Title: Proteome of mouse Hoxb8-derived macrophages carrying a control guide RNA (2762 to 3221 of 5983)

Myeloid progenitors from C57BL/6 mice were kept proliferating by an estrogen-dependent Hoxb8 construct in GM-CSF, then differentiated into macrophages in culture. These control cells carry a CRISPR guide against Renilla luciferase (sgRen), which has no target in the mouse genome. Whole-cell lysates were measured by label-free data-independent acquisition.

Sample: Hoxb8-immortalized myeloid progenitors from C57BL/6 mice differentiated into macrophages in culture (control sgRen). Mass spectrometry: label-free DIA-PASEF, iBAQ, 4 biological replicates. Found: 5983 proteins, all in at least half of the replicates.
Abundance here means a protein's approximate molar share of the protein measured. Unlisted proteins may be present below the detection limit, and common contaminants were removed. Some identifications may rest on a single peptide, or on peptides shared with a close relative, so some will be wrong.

Bpnt2, Golgi-resident adenosine 3',5'-bisphosphate 3'-phosphatase; 30 ppm
9930111J21Rik1, RIKEN cDNA 9930111J21 gene 1; 30 ppm
Cbr4, 3-oxoacyl-[acyl-carrier-protein] reductase; 30 ppm
Mre11, Double-strand break repair protein MRE11; 30 ppm
Poldip3, Polymerase delta-interacting protein 3; 30 ppm
Slc15a4, Solute carrier family 15 member 4; 30 ppm
Ascc3, Activating signal cointegrator 1 complex subunit 3; 30 ppm
Parp9, Protein mono-ADP-ribosyltransferase PARP9; 30 ppm
Akt2, RAC-beta serine/threonine-protein kinase; 30 ppm
Abcf3, ATP-binding cassette sub-family F member 3; 30 ppm
Xpo5, Exportin-5; 29 ppm
Rrm2, Ribonucleoside-diphosphate reductase subunit M2; 29 ppm
Zfpl1, Zinc finger protein-like 1; 29 ppm
Amfr, E3 ubiquitin-protein ligase AMFR; 29 ppm
Prrc2c, Proline-rich coiled-coil 2C; 29 ppm
Yif1b, Protein YIF1B; 29 ppm
Hscb, HscB iron-sulfur cluster co-chaperone; 29 ppm
Nudt7, Peroxisomal coenzyme A diphosphatase NUDT7; 29 ppm
Letmd1, LETM1 domain-containing protein 1; 29 ppm
Thumpd3, tRNA (guanine(6)-N(2))-methyltransferase THUMP3; 29 ppm
Siae, Sialate O-acetylesterase; 29 ppm
Stam2, Signal transducing adapter molecule 2; 29 ppm
Dhx29, ATP-dependent RNA helicase DHX29; 29 ppm
Golgb1, Golgi autoantigen, golgin subfamily b, macrogolgin 1; 29 ppm
Lsm14a, Protein LSM14 homolog A; 29 ppm
Zw10, Centromere/kinetochore protein zw10 homolog; 29 ppm
Armc8, Armadillo repeat-containing protein 8; 29 ppm
Thoc2, THO complex subunit 2; 29 ppm
Mcl1, Induced myeloid leukemia cell differentiation protein Mcl-1 homolog; 29 ppm
Plaur, Urokinase plasminogen activator surface receptor; 29 ppm
Dus3l, tRNA-dihydrouridine(47) synthase; 29 ppm
Nop9, Nucleolar protein 9; 29 ppm
Peak1, Inactive tyrosine-protein kinase PEAK1; 29 ppm
Retreg2, Reticulophagy regulator 2; 29 ppm
Diablo, Diablo IAP-binding mitochondrial protein; 29 ppm
Cog5, Conserved oligomeric Golgi complex subunit 5; 29 ppm
Inpp4a, phosphatidylinositol-3,4-bisphosphate 4-phosphatase; 29 ppm
Acox1, Peroxisomal acyl-coenzyme A oxidase 1; 29 ppm
Cdkn1b, Cyclin-dependent kinase inhibitor 1B; 29 ppm
Supt6h, Transcription elongation factor SPT6; 29 ppm
Rbm22, Pre-mRNA-splicing factor RBM22; 29 ppm
Cln5, Bis(monoacylglycero)phosphate synthase CLN5; 29 ppm
Apaf1, Apoptotic protease-activating factor 1; 29 ppm
Dnajc9, DnaJ homolog subfamily C member 9; 29 ppm
Pofut2, GDP-fucose protein O-fucosyltransferase 2; 29 ppm
Mccc2, Methylcrotonoyl-CoA carboxylase beta chain, mitochondrial; 29 ppm
Klc4, Kinesin light chain 4; 29 ppm
Ascc2, Activating signal cointegrator 1 complex subunit 2; 29 ppm
Lman2l, VIP36-like protein; 29 ppm
Nubpl, Iron-sulfur cluster transfer protein NUBPL; 29 ppm
Cers5, Ceramide synthase 5; 29 ppm
Nkiras2, NF-kappa-B inhibitor-interacting Ras-like protein 2; 29 ppm
Cstf1, Cleavage stimulation factor subunit 1; 29 ppm
Ddhd2, Triacylglycerol hydrolase DDHD2; 29 ppm
Rfk, Riboflavin kinase; 29 ppm
Mbd2, Methyl-CpG-binding domain protein 2; 29 ppm
Nmnat3, Nicotinamide/nicotinic acid mononucleotide adenylyltransferase 3; 29 ppm
Snx7, Sorting nexin-7; 29 ppm
Fhip2a, FHF complex subunit HOOK interacting protein 2A; 28 ppm
Tmem30a, Cell cycle control protein 50A; 28 ppm
Wdr45b, WD repeat domain phosphoinositide-interacting protein 3; 28 ppm
Psmb5, Proteasome subunit beta type-5; 28 ppm
Wwox, WW domain-containing oxidoreductase; 28 ppm
Tmem106b, Transmembrane protein 106B; 28 ppm
Ncapd2, Condensin complex subunit 1; 28 ppm
Lnpk, Endoplasmic reticulum junction formation protein lunapark; 28 ppm
Polr1c, DNA-directed RNA polymerases I and III subunit RPAC1; 28 ppm
Fli1, Friend leukemia integration 1 transcription factor; 28 ppm
Zdhhc13, Palmitoyltransferase ZDHHC13; 28 ppm
Gclc, Glutamate--cysteine ligase catalytic subunit; 28 ppm
Borcs6, BLOC-1-related complex subunit 6; 28 ppm
Smndc1, Survival of motor neuron-related-splicing factor 30; 28 ppm
Scoc, Short coiled-coil protein; 28 ppm
Casp9, Caspase-9; 28 ppm
Elac2, Zinc phosphodiesterase ELAC protein 2; 28 ppm
Gatm, Glycine amidinotransferase, mitochondrial; 28 ppm
Dpf2, Zinc finger protein ubi-d4; 28 ppm
Tubb3, Tubulin beta-3 chain; 28 ppm
Fam98a, Protein FAM98A; 28 ppm
Ggct, Gamma-glutamylcyclotransferase; 28 ppm
Gdpd1, Lysophospholipase D GDPD1; 28 ppm
Vps52, Vacuolar protein sorting-associated protein 52 homolog; 28 ppm
Pum2, Pumilio RNA-binding family member 2; 28 ppm
Ppox, Protoporphyrinogen oxidase; 28 ppm
Pus1, Pseudouridylate synthase 1 homolog; 28 ppm
Vav3, Guanine nucleotide exchange factor VAV3; 28 ppm
Lpcat1, Lysophosphatidylcholine acyltransferase 1; 28 ppm
Rngtt, mRNA-capping enzyme; 28 ppm
Lat2, Linker for activation of T-cells family member 2; 28 ppm
Ass1, Argininosuccinate synthase; 28 ppm
Rbm12, RNA-binding protein 12; 28 ppm
Clec4e, C-type lectin domain family 4 member E; 28 ppm
Cd9, CD9 antigen; 28 ppm
Lsm1, U6 snRNA-associated Sm-like protein LSm1; 28 ppm
H2-T23, H-2 class I histocompatibility antigen, D-37 alpha chain; 28 ppm
Elp1, Elongator complex protein 1; 28 ppm
Tmem65, Transmembrane protein 65; 28 ppm
Smarcb1, SWI/SNF-related matrix-associated actin-dependent regulator of chromatin subfamily B member 1; 28 ppm
Hacd3, Very-long-chain (3R)-3-hydroxyacyl-CoA dehydratase 3; 28 ppm
Pik3cb, Phosphatidylinositol 4,5-bisphosphate 3-kinase catalytic subunit beta isoform; 28 ppm
Rpp25l, Ribonuclease P protein subunit p25-like protein; 28 ppm
Morf4l1, Mortality factor 4 like 1; 28 ppm
Upp1, Uridine phosphorylase 1; 28 ppm
Uckl1, Uridine-cytidine kinase-like 1; 27 ppm
Mrps5, Small ribosomal subunit protein uS5m; 27 ppm
Golga3, Golgi autoantigen, golgin subfamily a, 3; 27 ppm
Nup107, Nuclear pore complex protein Nup107; 27 ppm
Sars2, Serine--tRNA ligase, mitochondrial; 27 ppm
Uck2, uridine/cytidine kinase; 27 ppm
Mtmr9, Myotubularin-related protein 9; 27 ppm
Aldh6a1, Methylmalonate-semialdehyde/malonate-semialdehyde dehydrogenase [acylating], mitochondrial; 27 ppm
Cln6, Ceroid-lipofuscinosis, neuronal 6; 27 ppm
Unc119b, Protein unc-119 homolog B; 27 ppm
Scfd2, Sec1 family domain-containing protein 2; 27 ppm
Lrch1, Leucine-rich repeat and calponin homology domain-containing protein 1; 27 ppm
Zmat2, Zinc finger matrin-type protein 2; 27 ppm
Tmppe, Transmembrane protein with metallophosphoesterase domain; 27 ppm
Cdkn2a, Cyclin-dependent kinase inhibitor 2A; 27 ppm
Homer3, Homer protein homolog 3; 27 ppm
Cstf3, Cleavage stimulation factor subunit 3; 27 ppm
Mrpl54, Large ribosomal subunit protein mL54; 27 ppm
Aif1, Allograft inflammatory factor 1; 27 ppm
Nol9, Polynucleotide 5'-hydroxyl-kinase NOL9; 27 ppm
Limd1, LIM domain-containing protein 1; 27 ppm
Gabpa, GA-binding protein alpha chain; 27 ppm
Morc3, MORC family CW-type zinc finger protein 3; 27 ppm
Sp3, Transcription factor Sp3; 27 ppm
Rps6ka4, Ribosomal protein S6 kinase alpha-4; 27 ppm
Nif3l1, NIF3-like protein 1; 27 ppm
Uck1, Uridine-cytidine kinase 1; 27 ppm
Dhx30, ATP-dependent RNA helicase DHX30; 27 ppm
Trir, Telomerase RNA component interacting RNase; 27 ppm
Sdc1, Syndecan-1; 27 ppm
Znf22, Zinc finger protein 22; 27 ppm
Cd1d1, CD1d1 antigen; 27 ppm
Ctdp1, RNA polymerase II subunit A C-terminal domain phosphatase; 27 ppm
Lztfl1, Leucine zipper transcription factor-like protein 1; 27 ppm
Mrps2, Small ribosomal subunit protein uS2m; 27 ppm
Psmg2, Proteasome assembly chaperone 2; 27 ppm
Itfg1, T-cell immunomodulatory protein; 27 ppm
Tfip11, Tuftelin-interacting protein 11; 27 ppm
Odr4, Protein odr-4 homolog; 27 ppm
Samsn1, SAM domain-containing protein SAMSN-1; 27 ppm
Cks2, Cyclin-dependent kinases regulatory subunit 2; 27 ppm
Get4, Golgi to ER traffic protein 4 homolog; 27 ppm
Ccdc50, Coiled-coil domain-containing protein 50; 27 ppm
Shoc2, Leucine-rich repeat protein SHOC-2; 27 ppm
Lgals8, Galectin-8; 27 ppm
Ndc1, Nucleoporin NDC1; 27 ppm
Mrpl42, Large ribosomal subunit protein mL42; 27 ppm
Cttnbp2nl, CTTNBP2 N-terminal-like protein; 26 ppm
Pfkm, ATP-dependent 6-phosphofructokinase, muscle type; 26 ppm
Golga4, Golgin subfamily A member 4; 26 ppm
Znrd2, Protein ZNRD2; 26 ppm
Thoc7, THO complex subunit 7 homolog; 26 ppm
Pcid2, PCI domain-containing protein 2; 26 ppm
Bnip2, BCL2/adenovirus E1B 19 kDa protein-interacting protein 2; 26 ppm
Mad2l1, Mitotic spindle assembly checkpoint protein MAD2A; 26 ppm
Gnpda2, Glucosamine-6-phosphate deaminase 2; 26 ppm
Zbtb7a, Zinc finger and BTB domain-containing protein 7A; 26 ppm
Arrdc1, Arrestin domain-containing protein 1; 26 ppm
Timm10b, Mitochondrial import inner membrane translocase subunit Tim10 B; 26 ppm
COA4, Cytochrome c oxidase assembly factor 4 homolog, mitochondrial; 26 ppm
Zcchc8, Zinc finger CCHC domain-containing protein 8; 26 ppm
Pycr3, Pyrroline-5-carboxylate reductase 3; 26 ppm
Lrch3, DISP complex protein LRCH3; 26 ppm
Atl2, Atlastin-2; 26 ppm
Mrfap1, MORF4 family-associated protein 1; 26 ppm
Tmem179b, Transmembrane protein 179B; 26 ppm
Cacul1, CDK2-associated and cullin domain-containing protein 1; 26 ppm
Cog4, Conserved oligomeric Golgi complex subunit 4; 26 ppm
Q8C5K5, Uncharacterized protein CXorf38 homolog; 26 ppm
Nol7, U3 small nucleolar RNA-associated protein NOL7; 26 ppm
Rchy1, RING finger and CHY zinc finger domain-containing protein 1; 26 ppm
Tecpr1, Tectonin beta-propeller repeat-containing protein 1; 26 ppm
Becn1, Beclin-1; 26 ppm
Chm, Rab proteins geranylgeranyltransferase component A; 26 ppm
Rpp30, Ribonuclease P protein subunit p30; 26 ppm
Chchd7, Coiled-coil-helix-coiled-coil-helix domain-containing protein 7; 26 ppm
Dffa, DNA fragmentation factor subunit alpha; 26 ppm
Cluh, Clustered mitochondria protein homolog; 26 ppm
Smpd2, Sphingomyelin phosphodiesterase 2; 26 ppm
Exosc3, Exosome complex component RRP40; 26 ppm
Cdc123, Translation initiation factor eIF2 assembly protein; 26 ppm
Paf1, RNA polymerase II-associated factor 1 homolog; 26 ppm
Lrmda, Leucine-rich melanocyte differentiation-associated protein; 26 ppm
Nlrp3, NACHT, LRR and PYD domains-containing protein 3; 26 ppm
Ccny, Cyclin-Y; 26 ppm
Fdx2, Ferredoxin-2, mitochondrial; 26 ppm
Coq6, Ubiquinone biosynthesis monooxygenase COQ6, mitochondrial; 26 ppm
Eif4ebp2, Eukaryotic translation initiation factor 4E-binding protein 2; 26 ppm
Mocs3, Adenylyltransferase and sulfurtransferase MOCS3; 26 ppm
Erg28, Ergosterol biosynthetic protein 28 homolog; 26 ppm
Crnkl1, Crooked neck-like protein 1; 26 ppm
Nfyc, Nuclear transcription factor Y subunit gamma; 26 ppm
Arhgef37, Rho guanine nucleotide exchange factor (GEF) 37; 26 ppm
Oxsm, 3-oxoacyl-[acyl-carrier-protein] synthase, mitochondrial; 26 ppm
Ca13, Carbonic anhydrase 13; 26 ppm
Mapk9, Mitogen-activated protein kinase 9; 25 ppm
Tars2, Threonine--tRNA ligase, mitochondrial; 25 ppm
Aida, Axin interactor, dorsalization-associated protein; 25 ppm
Cep170, Centrosomal protein 170; 25 ppm
Mrpl38, Large ribosomal subunit protein mL38; 25 ppm
Camk1d, Calcium/calmodulin-dependent protein kinase type 1D; 25 ppm
Znfx1, NFX1-type zinc finger-containing protein 1; 25 ppm
Pno1, RNA-binding protein PNO1; 25 ppm
Rasa4, Ras GTPase-activating protein 4; 25 ppm
Rab24, Ras-related protein Rab-24; 25 ppm
Q9D937, Uncharacterized protein C11orf98 homolog; 25 ppm
Tbc1d9b, TBC1 domain family member 9B; 25 ppm
Tbl3, Transducin beta-like protein 3; 25 ppm
Ccz1, Vacuolar fusion protein CCZ1 homolog; 25 ppm
Gngt2, Guanine nucleotide-binding protein G(I)/G(S)/G(O) subunit gamma-T2; 25 ppm
Mrpl33, Large ribosomal subunit protein bL33m; 25 ppm
Acsf2, Medium-chain acyl-CoA ligase ACSF2, mitochondrial; 25 ppm
Emg1, Ribosomal RNA small subunit methyltransferase NEP1; 25 ppm
Ddx19a, ATP-dependent RNA helicase DDX19A; 25 ppm
Rtf2, Replication termination factor 2; 25 ppm
Snx24, Sorting nexin-24; 25 ppm
Rftn1, Raftlin; 25 ppm
Pcyt2, ethanolamine-phosphate cytidylyltransferase; 25 ppm
Utrn, Utrophin; 25 ppm
Ralgapb, Ral GTPase activating protein, beta subunit (non-catalytic); 25 ppm
Slc1a5, Amino acid transporter; 25 ppm
Txnip, Thioredoxin-interacting protein; 25 ppm
Smarca2, SWI/SNF related, matrix associated, actin dependent regulator of chromatin, subfamily a, member 2; 25 ppm
Ten1, CST complex subunit TEN1; 25 ppm
Sgk3, Serine/threonine-protein kinase Sgk3; 25 ppm
Dusp23, Dual specificity protein phosphatase 23; 25 ppm
Man1c1, alpha-1,2-Mannosidase; 25 ppm
Q3TQI7, Splicing factor C9orf78 homolog; 25 ppm
Marchf5, E3 ubiquitin-protein ligase MARCHF5; 25 ppm
Fn3krp, Ketosamine-3-kinase; 25 ppm
Cd93, Complement component C1q receptor; 25 ppm
Rab12, Ras-related protein Rab-12; 25 ppm
Paip1, Polyadenylate binding protein-interacting protein 1; 25 ppm
Man1a1, Mannosyl-oligosaccharide 1,2-alpha-mannosidase IA; 25 ppm
Nt5dc1, 5'-nucleotidase domain-containing protein 1; 25 ppm
Yars2, Tyrosine--tRNA ligase, mitochondrial; 25 ppm
Txndc15, Thioredoxin domain-containing protein 15; 25 ppm
Mmab, Corrinoid adenosyltransferase MMAB; 25 ppm
Pold1, DNA polymerase delta catalytic subunit; 25 ppm
Setd7, Histone-lysine N-methyltransferase SETD7; 25 ppm
Irf3, Interferon regulatory factor 3; 25 ppm
Tmem38b, Trimeric intracellular cation channel type B; 25 ppm
Kpna6, Importin subunit alpha-7; 25 ppm
Uhrf2, E3 ubiquitin-protein ligase UHRF2; 25 ppm
Smim14, Small integral membrane protein 14; 25 ppm
Taf15, TAF15 RNA polymerase II, TATA box binding protein (TBP)-associated factor; 24 ppm
Tab1, TGF-beta-activated kinase 1 and MAP3K7-binding protein 1; 24 ppm
Ppie, Peptidyl-prolyl cis-trans isomerase E; 24 ppm
Son, Son DNA binding protein; 24 ppm
Maea, E3 ubiquitin-protein transferase MAEA; 24 ppm
Galc, Galactocerebrosidase; 24 ppm
Trim34a, E3 ubiquitin-protein ligase TRIM34A; 24 ppm
Irf2bpl, Probable E3 ubiquitin-protein ligase IRF2BPL; 24 ppm
Senp3, Sentrin-specific protease 3; 24 ppm
Mia3, MIA SH3 domain ER export factor 3; 24 ppm
Frrs1, Ferric-chelate reductase 1; 24 ppm
Nudcd3, NudC domain-containing protein 3; 24 ppm
Cmc4, Cx9C motif-containing protein 4; 24 ppm
Rasa1, RAS p21 protein activator 1; 24 ppm
Apobec3, single-stranded DNA cytosine deaminase; 24 ppm
Abhd11, sn-1-specific diacylglycerol lipase ABHD11; 24 ppm
Ifit1bl2, Interferon induced protein with tetratricopeptide repeats 1B like 2; 24 ppm
Mocos, Molybdenum cofactor sulfurase; 24 ppm
Arih2, E3 ubiquitin-protein ligase ARIH2; 24 ppm
Rnf149, E3 ubiquitin-protein ligase RNF149; 24 ppm
Prpf3, U4/U6 small nuclear ribonucleoprotein Prp3; 24 ppm
Folr2, Folate receptor beta; 24 ppm
Trip10, Cdc42-interacting protein 4; 24 ppm
Exosc1, Exosome complex component CSL4; 24 ppm
Slc35b2, Adenosine 3'-phospho 5'-phosphosulfate transporter 1; 24 ppm
Vps37a, Vacuolar protein sorting-associated protein 37A; 24 ppm
Trappc12, Trafficking protein particle complex subunit 12; 24 ppm
Ndufaf3, NADH dehydrogenase [ubiquinone] 1 alpha subcomplex assembly factor 3; 24 ppm
Q9D7E4, UPF0449 protein C19orf25 homolog; 24 ppm
Pik3cg, Phosphatidylinositol 4,5-bisphosphate 3-kinase catalytic subunit gamma isoform; 24 ppm
Adcy7, Adenylate cyclase type 7; 24 ppm
Dnajb6, DnaJ homolog subfamily B member 6; 24 ppm
Prkar1b, cAMP-dependent protein kinase type I-beta regulatory subunit; 24 ppm
Klf13, Krueppel-like factor 13; 24 ppm
Rab5if, GEL complex subunit OPTI; 24 ppm
Lpp, Lipoma-preferred partner homolog; 24 ppm
Pggt1b, Geranylgeranyl transferase type-1 subunit beta; 24 ppm
Isy1, Pre-mRNA-splicing factor ISY1 homolog; 24 ppm
Irak3, Interleukin-1 receptor-associated kinase 3; 24 ppm
Sp140, Sp140 nuclear body protein; 24 ppm
Tmem35b, Transmembrane protein 35B; 24 ppm
Raf1, RAF proto-oncogene serine/threonine-protein kinase; 24 ppm
Etv6, Transcription factor ETV6; 24 ppm
Acot2, Acyl-coenzyme A thioesterase 2, mitochondrial; 24 ppm
Sgsh, Heparan N-sulfatase; 24 ppm
Anapc4, Anaphase-promoting complex subunit 4; 24 ppm
Araf, Serine/threonine-protein kinase A-Raf; 24 ppm
Pgghg, Protein-glucosylgalactosylhydroxylysine glucosidase; 24 ppm
Irf2bp2, Interferon regulatory factor 2-binding protein 2; 24 ppm
Taf9, Transcription initiation factor TFIID subunit 9; 24 ppm
Gpkow, G-patch domain and KOW motifs-containing protein; 24 ppm
Plekhm1, Pleckstrin homology domain-containing family M member 1; 24 ppm
Nt5c3b, 7-methylguanosine phosphate-specific 5'-nucleotidase; 24 ppm
Rps6ka5, Ribosomal protein S6 kinase alpha-5; 24 ppm
Aqr, RNA helicase aquarius; 23 ppm
Rbck1, RanBP-type and C3HC4-type zinc finger-containing protein 1; 23 ppm
Ak6, Adenylate kinase isoenzyme 6; 23 ppm
Grsf1, G-rich sequence factor 1; 23 ppm
Sil1, Nucleotide exchange factor SIL1; 23 ppm
Mzt1, Mitotic-spindle organizing protein 1; 23 ppm
Dr1, Protein Dr1; 23 ppm
Fam91a1, Protein FAM91A1; 23 ppm
C1qb, Complement C1q subcomponent subunit B; 23 ppm
Endog, Endonuclease G, mitochondrial; 23 ppm
Tbck, TBC domain-containing protein kinase-like protein; 23 ppm
Wdr44, WD repeat-containing protein 44; 23 ppm
Nelfa, Negative elongation factor A; 23 ppm
Dynlt3, Dynein light chain Tctex-type 3; 23 ppm
Saal1, Protein SAAL1; 23 ppm
D8Ertd738e, Leydig cell tumor 10 kDa protein homolog; 23 ppm
Rmdn1, Regulator of microtubule dynamics protein 1; 23 ppm
Dis3l2, DIS3-like exonuclease 2; 23 ppm
Cdc16, Cell division cycle protein 16 homolog; 23 ppm
St8sia4, CMP-N-acetylneuraminate-poly-alpha-2,8-sialyltransferase; 23 ppm
Mon2, Protein MON2 homolog; 23 ppm
Sigmar1, Sigma non-opioid intracellular receptor 1; 23 ppm
Plcl2, Inactive phospholipase C-like protein 2; 23 ppm
Hspa13, Heat shock 70 kDa protein 13; 23 ppm
Ctu2, Cytoplasmic tRNA 2-thiolation protein 2; 23 ppm
Grwd1, Glutamate-rich WD repeat-containing protein 1; 23 ppm
Smim11, Small integral membrane protein 11; 23 ppm
Usp3, Ubiquitin carboxyl-terminal hydrolase 3; 23 ppm
Cfap418, Cilia- and flagella-associated protein 418; 23 ppm
Lyz1, Lysozyme C-1; 23 ppm
Isoc2b, Isochorismatase domain-containing protein 2B; 23 ppm
Slc39a10, Zinc transporter ZIP10; 23 ppm
Ccm2, Cerebral cavernous malformations protein 2 homolog; 23 ppm
Tmem160, Transmembrane protein 160; 23 ppm
Bysl, Bystin; 23 ppm
Gorasp1, Golgi reassembly-stacking protein 1; 23 ppm
Slain2, SLAIN motif-containing protein 2; 23 ppm
Ube2f, NEDD8-conjugating enzyme UBE2F; 23 ppm
Mrpl44, Large ribosomal subunit protein mL44; 23 ppm
Zc3h11a, Zinc finger CCCH domain-containing protein 11A; 23 ppm
Samtor, S-adenosylmethionine sensor upstream of mTORC1; 23 ppm
Trip11, Thyroid hormone receptor interactor 11; 23 ppm
Dhx38, RNA helicase; 23 ppm
Coa7, Cytochrome c oxidase assembly factor 7; 23 ppm
Slc25a17, Peroxisomal membrane protein PMP34; 23 ppm
Sgpp1, Sphingosine-1-phosphate phosphatase 1; 23 ppm
Znf593, Zinc finger protein 593; 22 ppm
Bag3, BAG family molecular chaperone regulator 3; 22 ppm
Sf3b4, Splicing factor 3B subunit 4; 22 ppm
Crot, Peroxisomal carnitine O-octanoyltransferase; 22 ppm
Btaf1, B-TFIID TATA-box binding protein associated factor 1; 22 ppm
Sfxn2, Sideroflexin-2; 22 ppm
Mtcl2, Microtubule cross-linking factor 2; 22 ppm
Eepd1, Endonuclease/exonuclease/phosphatase family domain-containing protein 1; 22 ppm
Fbxo4, F-box only protein 4; 22 ppm
Skic2, Superkiller complex protein 2; 22 ppm
Rmdn3, Regulator of microtubule dynamics protein 3; 22 ppm
Cant1, Soluble calcium-activated nucleotidase 1; 22 ppm
Sec16a, Protein transport protein Sec16A; 22 ppm
Smpd4, Sphingomyelin phosphodiesterase 4; 22 ppm
Cwf19l1, CWF19-like protein 1; 22 ppm
Smdt1, Essential MCU regulator, mitochondrial; 22 ppm
Dnajc1, DnaJ homolog subfamily C member 1; 22 ppm
Med28, Mediator of RNA polymerase II transcription subunit 28; 22 ppm
Fam98c, Family with sequence similarity 98, member C; 22 ppm
Stambp, STAM-binding protein; 22 ppm
Mrpl10, Large ribosomal subunit protein uL10m; 22 ppm
Zng1, Zinc-regulated GTPase metalloprotein activator 1; 22 ppm
Exosc7, Exosome complex exonuclease RRP42; 22 ppm
Mlf2, Myeloid leukemia factor 2; 22 ppm
Plac8, Placenta-specific gene 8 protein; 22 ppm
Mrpl58, Large ribosomal subunit protein mL62; 22 ppm
Ube2c, Ubiquitin-conjugating enzyme E2 C; 22 ppm
Ptpn9, Tyrosine-protein phosphatase non-receptor type 9; 22 ppm
Dars2, Aspartate--tRNA ligase, mitochondrial; 22 ppm
Oxa1l, Mitochondrial inner membrane protein OXA1L; 22 ppm
Camkk2, Calcium/calmodulin-dependent protein kinase kinase 2; 22 ppm
Brap, BRCA1-associated protein; 22 ppm
Arb2a, Cotranscriptional regulator ARB2A; 22 ppm
Rbsn, Rabenosyn-5; 22 ppm
Nasp, Nuclear autoantigenic sperm protein; 22 ppm
Rhof, Rho-related GTP-binding protein RhoF; 22 ppm
Sntb1, Beta-1-syntrophin; 22 ppm
Rab29, Ras-related protein Rab; 22 ppm
Pcp4l1, Purkinje cell protein 4-like protein 1; 22 ppm
Kyat3, Kynurenine--oxoglutarate transaminase 3; 22 ppm
Gm12250, Interferon-gamma-inducible GTPase 10; 22 ppm
Etfrf1, Electron transfer flavoprotein regulatory factor 1; 22 ppm
Tmem168, Transmembrane protein 168; 22 ppm
Ctu1, Cytoplasmic tRNA 2-thiolation protein 1; 22 ppm
Rsl24d1, Probable ribosome biogenesis protein RLP24; 22 ppm
Surf1, Surfeit locus protein 1; 22 ppm
Rmc1, Regulator of MON1-CCZ1 complex; 22 ppm
Ubr2, E3 ubiquitin-protein ligase UBR2; 22 ppm
Trmt5, tRNA (guanine(37)-N(1))-methyltransferase; 21 ppm
Ccnd3, Cyclin D3; 21 ppm
Antxr2, Anthrax toxin receptor 2; 21 ppm
Dcun1d2, DCN1-like protein 2; 21 ppm
Echdc1, Ethylmalonyl-CoA decarboxylase; 21 ppm
Slx9, Ribosome biogenesis protein SLX9 homolog; 21 ppm
Nip7, 60S ribosome subunit biogenesis protein NIP7 homolog; 21 ppm
Tcp11l1, T-complex protein 11-like protein 1; 21 ppm
Msh2, DNA mismatch repair protein Msh2; 21 ppm
Adar, Double-stranded RNA-specific adenosine deaminase; 21 ppm
Pter, N-acetyltaurine hydrolase; 21 ppm
Trip4, Activating signal cointegrator 1; 21 ppm
Ccdc6, Coiled-coil domain-containing protein 6; 21 ppm
Cenpv, Centromere protein V; 21 ppm
Cox7c, Cytochrome c oxidase subunit 7C, mitochondrial; 21 ppm
Pitpnm1, Membrane-associated phosphatidylinositol transfer protein 1; 21 ppm
Ube2b, Ubiquitin-conjugating enzyme E2 B; 21 ppm
Cc2d1a, Coiled-coil and C2 domain-containing protein 1A; 21 ppm
Ubxn7, UBX domain-containing protein 7; 21 ppm
Heatr5a, HEAT repeat-containing protein 5A; 21 ppm
Ccdc127, Coiled-coil domain-containing protein 127; 21 ppm
Ralbp1, RalA-binding protein 1; 21 ppm
Smad4, Mothers against decapentaplegic homolog 4; 21 ppm
Ssh3, Protein phosphatase Slingshot homolog 3; 21 ppm
Gatc, Glutamyl-tRNA(Gln) amidotransferase subunit C, mitochondrial; 21 ppm
Mad1l1, Mitotic spindle assembly checkpoint protein MAD1; 21 ppm
Sin3a, Paired amphipathic helix protein Sin3a; 21 ppm
Bckdha, 2-oxoisovalerate dehydrogenase subunit alpha; 21 ppm
Cd74, H-2 class II histocompatibility antigen gamma chain; 21 ppm
Rmnd5a, E3 ubiquitin-protein ligase RMND5A; 21 ppm
Fgfr1op2, FGFR1 oncogene partner 2 homolog; 21 ppm
Npm3, Nucleoplasmin-3; 21 ppm
Gnpat, Dihydroxyacetone phosphate acyltransferase; 21 ppm
Wdr45, WD repeat domain phosphoinositide-interacting protein 4; 21 ppm
Nufip2, FMR1-interacting protein NUFIP2; 21 ppm
Ears2, Nondiscriminating glutamyl-tRNA synthetase EARS2, mitochondrial; 21 ppm
Vrk3, Serine/threonine-protein kinase VRK3; 21 ppm
Tmem120a, Transmembrane protein 120A; 21 ppm
Msh6, DNA mismatch repair protein Msh6; 21 ppm
Dnajb4, DnaJ homolog subfamily B member 4; 21 ppm
Top2a, DNA topoisomerase 2-alpha; 21 ppm
Tyms, Thymidylate synthase; 21 ppm
Micall2, MICAL-like protein 2; 21 ppm
Tlr8, Toll-like receptor 8; 21 ppm
Tmem63a, Mechanosensitive cation channel TMEM63A; 21 ppm
Ap1g2, AP-1 complex subunit gamma-like 2; 21 ppm
Trim32, E3 ubiquitin-protein ligase TRIM32; 21 ppm
Tmem41b, Transmembrane protein 41B; 21 ppm
Spag7, Sperm-associated antigen 7; 21 ppm
Scyl3, Protein-associating with the carboxyl-terminal domain of ezrin; 21 ppm
Pvr, Poliovirus receptor; 20 ppm
Elp3, Elongator complex protein 3; 20 ppm
Arfgef2, Brefeldin A-inhibited guanine nucleotide-exchange protein 2; 20 ppm
Ttpal, Alpha-tocopherol transfer protein-like; 20 ppm
Pex3, Peroxisomal biogenesis factor 3; 20 ppm
Zzef1, Zinc finger, ZZ-type with EF hand domain 1; 20 ppm
Vps50, Syndetin; 20 ppm
Mthfsl, 5-formyltetrahydrofolate cyclo-ligase; 20 ppm
Ppfibp1, Liprin-beta-1; 20 ppm
Cpsf1, Cleavage and polyadenylation specificity factor subunit 1; 20 ppm
Slc43a2, Large neutral amino acids transporter small subunit 4; 20 ppm
Ccs, Copper chaperone for superoxide dismutase; 20 ppm
Emc6, ER membrane protein complex subunit 6; 20 ppm
Nup214, Nuclear pore complex protein Nup214; 20 ppm